== Drebrin-like protein (EGM_12559), Macaca fascicularis ==

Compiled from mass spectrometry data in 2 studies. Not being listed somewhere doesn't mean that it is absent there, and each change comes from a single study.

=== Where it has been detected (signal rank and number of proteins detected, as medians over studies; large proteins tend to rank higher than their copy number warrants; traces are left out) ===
• spinal cord	rank 890 of 5200 (1 study)
• cerebral cortex	rank 1100 of 5300 (1 study)
• liver	rank 1900 of 4300 (1 study)